**Pseudomonas putida prc Tail-specific protease prc**

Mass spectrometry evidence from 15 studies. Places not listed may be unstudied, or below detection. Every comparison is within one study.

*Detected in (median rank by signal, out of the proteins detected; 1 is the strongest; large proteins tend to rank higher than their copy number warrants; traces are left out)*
* cultured cells	#270 of 2000 (14 studies, middle half 220 to 520)

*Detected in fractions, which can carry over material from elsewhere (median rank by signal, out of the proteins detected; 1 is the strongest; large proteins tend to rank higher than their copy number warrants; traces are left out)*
* cultured cells, membranes	#280 of 2400 (1 study)

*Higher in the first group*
* engineered Pseudomonas putida KT2440 strain 2162 cells | fleQ deletion vs parent strain | 2x (n=4)
* engineered Pseudomonas putida KT2440 strain 2162 cells | gacA deletion vs parent strain | 1.9x (n=4)
* Pseudomonas putida KT2440 wild-type cells carrying plasmid pTE518 | 0.5 g/L isoprenol vs glucose | 1.9x (n=2)
* Pseudomonas putida KT2440 wild-type cells carrying plasmid pTE518 | 1 g/L isoprenol vs glucose | 2.2x (n=2)
* Pseudomonas putida KT2440 wild-type cells carrying plasmid pTE518 | 2 g/L isoprenol vs glucose | 2.2x (n=2)
* Pseudomonas putida KT2440 cells in early exponential growth | 30 mM NaF vs no NaF in PP_3125 deletion | 1.8x (n=3)
* Pseudomonas putida KT2440 cells in early exponential growth | 0.2 mM NaF vs no NaF in crcB deletion | 2x (n=3)

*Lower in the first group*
* Pseudomonas putida KT2440 engineered strain 2595 | 48 h vs 8 h in deepwell plates | 1.5x (n=3)
* Pseudomonas putida KT2440 engineered strain 2595 | 24 h vs 8 h in tubes | 2x (n=3)
* Pseudomonas putida KT2440 engineered strain 2595 | 48 h vs 8 h in tubes | 2.1x (n=3)